Mus musculus Aasdhppt – L-aminoadipate-semialdehyde dehydrogenase-phosphopantetheinyl transferase

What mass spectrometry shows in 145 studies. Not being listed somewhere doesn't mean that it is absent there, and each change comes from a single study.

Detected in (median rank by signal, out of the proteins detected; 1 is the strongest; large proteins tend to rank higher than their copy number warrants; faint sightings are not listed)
- pancreas  #1600 of 7900 (1 study)
- Th2 cells  #2000 of 7200 (1 study)
- lens fiber cells  #1400 of 2300 (1 study)
- NSC-34 cells  #2400 of 6300 (1 study)
- pluripotent stem cells  #2500 of 7000 (1 study)
- immortalized bone marrow-derived macrophages  #2200 of 5100 (1 study)
- neuroblastoma tumor  #3100 of 8200 (2 studies, 1600 to 4500)
- soleus muscle  #2400 of 5000 (2 studies, 1900 to 2900)
- round spermatids  #2700 of 6100 (2 studies, 2100 to 3400)
- lens  #2000 of 3200 (1 study)
- primary myoblasts  #2800 of 6000 (1 study)
- N9 microglia  #2900 of 6300 (1 study)
- gastruloids  #2600 of 5000 (1 study)
- testis  #3300 of 7800 (4 studies, 2700 to 5000)
- LLC cells  #2800 of 5500 (1 study)
- mini-oocytes  #3000 of 6000 (1 study)
- hematopoietic progenitor cells  #3100 of 6600 (1 study)
- gastrocnemius muscle  #2500 of 4300 (2 studies, 2200 to 2900)
- neural stem cells  #3000 of 6000 (2 studies, 1700 to 4300)
- neural progenitor cells  #3100 of 6300 (1 study)
- B16-F10 cells  #3400 of 7400 (1 study)
- embryonic stem cells  #2900 of 5200 (19 studies, middle half 2700 to 3200)
- bone marrow inflammatory monocytes  #3300 of 6700 (1 study)
- brown adipose tissue  #3100 of 5700 (4 studies, 2300 to 4900)
- cortical astrocytes  #3400 of 6500 (1 study)
- BV-2 cells  #3400 of 6200 (3 studies, 3200 to 4400)
- activated B cells  #3900 of 7800 (2 studies, 2700 to 5100)
- liver  #3600 of 6400 (24 studies, middle half 3200 to 4300)
- cytotoxic T cells  #3700 of 6800 (2 studies, 3500 to 3800)
- heart  #3300 of 5400 (6 studies, 2300 to 3900)
- Hepa 1-6 cells  #4000 of 7800 (1 study)
- hepatocytes  #4000 of 7700 (2 studies, 3200 to 4900)
- NIH-3T3 cells  #3800 of 6800 (2 studies, 3100 to 4500)
- ML-1 cells  #3900 of 7000 (1 study)
- kidney glomerulus  #4400 of 8800 (1 study)
- muscle stem cells  #3900 of 6900 (1 study)
- brain  #4600 of 9400 (1 study)
- embryo head  #4100 of 7400 (1 study)
- Ba/F3 cells  #3600 of 5700 (1 study)
- lymph node T cells  #4100 of 7000 (1 study)
- hypothalamus  #4000 of 6600 (2 studies, 3900 to 4000)
- spinal cord stem cell cultures  #4300 of 7700 (1 study)
- embryonic fibroblasts  #4100 of 6900 (9 studies, middle half 4000 to 4600)
- spermatocytes  #4100 of 7000 (1 study)
- lung adenocarcinoma cells  #3700 of 5500 (1 study)
- T cells  #4200 of 6800 (2 studies)
- anterior presomitic mesoderm  #4400 of 7500 (1 study)
- hippocampal neurons  #4600 of 8000 (1 study)
- somites  #4500 of 7500 (1 study)
- B16 cells  #3900 of 5600 (1 study)
- B cells  #4500 of 7500 (1 study)
- CD8+ T cells  #4400 of 7100 (6 studies, 3000 to 5100)
- IMG microglial cells  #4600 of 7700 (2 studies, 4500 to 4800)
- spermatogonia  #4600 of 7300 (1 study)
- spinal cord  #4500 of 6900 (1 study)
- CD4+ T cells  #4600 of 7100 (4 studies, 4000 to 5100)
- ovary  #4900 of 7900 (1 study)
- adipose tissue  #4400 of 6500 (1 study)
- C2C12 cells  #4700 of 7200 (1 study)
- blood progenitor cells  #5100 of 8300 (1 study)
- thalamus  #5400 of 8800 (1 study)
- visceral adipose tissue  #5400 of 8700 (1 study)
- posterior presomitic mesoderm  #5000 of 7400 (1 study)
- podocytes  #5000 of 7400 (1 study)
- subcutaneous adipose tissue  #5500 of 8700 (1 study)
- cortical neurons  #5500 of 8600 (1 study)
- thoracic aorta  #5300 of 7900 (1 study)
- thymus  #5300 of 7900 (2 studies)
- spleen  #5600 of 8600 (3 studies, 3700 to 5600)
- fibroblasts  #5500 of 7900 (1 study)
- primary neurons  #5900 of 9200 (1 study)
- striatum  #5900 of 8800 (1 study)
- kidney  #6100 of 9200 (2 studies, 5300 to 6900)
- hepatoma cells  #5900 of 8600 (1 study)
- colon  #6300 of 9400 (2 studies, 6100 to 6500)

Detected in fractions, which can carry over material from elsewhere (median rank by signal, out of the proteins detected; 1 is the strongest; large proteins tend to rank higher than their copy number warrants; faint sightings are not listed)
- bone marrow, cytoplasm  #2000 of 8000 (1 study)

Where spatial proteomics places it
- cytoplasm  liver

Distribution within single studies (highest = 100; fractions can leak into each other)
- fractions of neural stem cells: cytosol 100, whole 57, nucleus 18
- fractions of 4T1 cells: blebbisomes 100, large extracellular vesicles 68, motile vesicles 42, small extracellular vesicles 40, down to 2800 g pellet 31

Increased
- activated vs naive [primary B cells from mouse lymph nodes]: 5.9× (n=3)
- LPS and IL-4 (24 h) vs naive [CD19+ B cells sorted from lymph nodes of adult C57BL/6 mice]: 3.6× (n=3)
- anti-CD40 + IL-4 (40 h) vs naive [B cells purified from lymph nodes of adult C57BL/6 mice]: 1.6× (n=3)
- anti-IgM (40 h) vs naive [B cells purified from lymph nodes of adult C57BL/6 mice]: 3× (n=3)
- anti-IgM + anti-CD40 (40 h) vs naive [B cells purified from lymph nodes of adult C57BL/6 mice]: 5.2× (n=3)
- anti-IgM + anti-CD40 + IL-4 (40 h) vs naive [B cells purified from lymph nodes of adult C57BL/6 mice]: 3.8× (n=3)
- anti-IgM + IL-4 (40 h) vs naive [B cells purified from lymph nodes of adult C57BL/6 mice]: 2.6× (n=3)
- CD3/CD28 activation for 24 h vs non-stimulated, empty vector [primary CD4+ T cells from mice transduced with an empty vector]: 2× (n=4)
- CD3/CD28 activation for 48 h vs non-stimulated, empty vector [primary CD4+ T cells from mice transduced with an empty vector]: 2.4× (n=4)
- CD3/CD28 stimulation for 48 h vs not stimulated, Foxk1 knockout [CD8+ T cells from wild-type mice]: 2.1× (n=4)
- day 3 vs day 0 of reprogramming, wild-type [mouse embryonic fibroblasts and early iPSC colonies during reprogramming with Yamanaka factors]: 1.7× (n=3)
- day 3 vs day 0 of reprogramming, CYLD-deficient [mouse embryonic fibroblasts and early iPSC colonies during reprogramming with Yamanaka factors]: 2× (n=3)
- 24 h of epiblast-like cell induction vs untreated [mouse embryonic stem cells (E14TG2a) differentiated towards epiblast-like cells]: 1.6× (n=4)
- 48 h of epiblast-like cell induction vs untreated [mouse embryonic stem cells (E14TG2a) differentiated towards epiblast-like cells]: 2.2× (n=4)
- 72 h of epiblast-like cell induction vs untreated [mouse embryonic stem cells (E14TG2a) differentiated towards epiblast-like cells]: 2× (n=4)
- serum/LIF steady state vs 2iL ground state [mouse E14Tg2a embryonic stem cells]: 2× (n=3)
- epiblast-like stem cells (72 h) vs 2iL ground state [mouse E14Tg2a embryonic stem cells]: 1.8× (n=3)
- 2iL to serum/LIF for 3 days vs 2iL [mouse E14Tg2a embryonic stem cells]: 1.8× (n=3)
- 2iL to serum/LIF for 7 days vs 2iL [mouse E14Tg2a embryonic stem cells]: 1.8× (n=3)
- ischemia-reperfusion injury vs sham, both on methionine-deprived diet [kidney of male mice]: 2.4× (n=3)
- zygotene vs leptotene spermatocytes [sorted male germ cells from mouse testis]: 1.7× (n=3)
- early pachytene vs zygotene spermatocytes [sorted male germ cells from mouse testis]: 2× (n=3)
- cold (5 °C) vs thermoneutral (30 °C), 3 weeks [subcutaneous white adipose tissue of male C57BL/6J mice]: 1.8× (n=5)

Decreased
- Myc knockout vs control [splenic follicular B cells from mice, sorted and activated in culture with anti-IgM and IL-4 for 24 h]: 1.5× (n=3)
- Compound 27 Elovl1 inhibitor (7 days) vs vehicle [membrane fraction of bone marrow cells from INR leukemic mice co-cultured with bone marrow endothelial cells]: 1.8× (n=3)
- 120 h vs 0 h [mouse embryonic stem cell-derived gastruloids]: 1.8× (n=3)
- Pkp2 conditional knockout vs control [right ventricle of mice]: 1.4× (n=5)
- fluvastatin pre-treatment vs none, both LPS + IL-4 in normal medium [splenic B cells from adult C57BL/6J mice]: 1.5× (n=4)
- fluvastatin pre-treatment vs none, both LPS + IL-4 in cholesterol-free medium [splenic B cells from adult C57BL/6J mice]: 1.9× (n=4)

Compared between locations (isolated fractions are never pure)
- MoVes vs large EVs [extracellular vesicles from mouse 4T1 breast cancer cells]: 1.8× lower (n=3)
- BFP-positive vs reporter-negative cells [FACS-sorted cells from mouse embryonic stem cell-derived gastruloids]: 1.5× higher (n=3)
- kidney vs liver, ZT10 [Mus musculus nuclear extract]: 1.8× lower (n=3)
- lung vs liver, ZT7 [Mus musculus nuclear extract]: 1.8× lower (n=3)
- lung vs liver, ZT10 [Mus musculus nuclear extract]: 3.8× lower (n=3)
- nucleus vs whole cell input [mouse neural stem cells]: 3.2× lower (n=4)
- nucleus vs cytosol [mouse neural stem cells]: 5.6× lower (n=4)